## Equus caballus A0A3Q2L5E0 (Keratin, type I cytoskeletal 19)

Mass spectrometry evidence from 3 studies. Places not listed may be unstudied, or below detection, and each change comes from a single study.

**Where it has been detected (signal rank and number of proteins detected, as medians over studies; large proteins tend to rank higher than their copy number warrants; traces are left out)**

• yolk sac fluid — rank 26 of 660 (1 study)
• deep digital flexor tendon — rank 310 of 3900 (1 study)
• articular cartilage — rank 450 of 3000 (1 study)
• uterine fluid — rank 190 of 360 (1 study)
• superficial digital flexor tendon — rank 780 of 4600 (1 study)
• common digital extensor tendon — rank 990 of 3800 (1 study)